== NPM1 Nucleophosmin, Macaca fascicularis ==

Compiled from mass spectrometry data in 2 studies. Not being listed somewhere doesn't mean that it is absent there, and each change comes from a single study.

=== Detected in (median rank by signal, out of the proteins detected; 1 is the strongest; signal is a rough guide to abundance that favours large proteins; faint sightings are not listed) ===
cerebral cortex: no. 1100 of 5300 (1 study)
spinal cord: no. 1800 of 5200 (1 study)

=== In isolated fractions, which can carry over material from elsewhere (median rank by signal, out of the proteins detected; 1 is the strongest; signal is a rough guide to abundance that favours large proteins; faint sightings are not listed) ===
cerebral cortex, synaptosomes: no. 610 of 7900 (1 study)